**AFP (Alpha-fetoprotein) in Equus caballus**

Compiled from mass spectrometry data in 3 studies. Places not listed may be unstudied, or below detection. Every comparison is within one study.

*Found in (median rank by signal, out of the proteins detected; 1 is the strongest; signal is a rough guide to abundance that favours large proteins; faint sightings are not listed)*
deep digital flexor tendon; rank 850 of 3900 (1 study)
right atrium; rank 960 of 3000 (1 study)
left ventricle; rank 970 of 2700 (1 study)
left atrium; rank 1100 of 3100 (1 study)

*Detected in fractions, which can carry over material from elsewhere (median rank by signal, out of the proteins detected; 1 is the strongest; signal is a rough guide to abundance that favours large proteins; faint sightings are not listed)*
superficial digital flexor tendon, fascicles; rank 10 of 230 (1 study)
superficial digital flexor tendon, interfascicular matrix; rank 16 of 370 (1 study)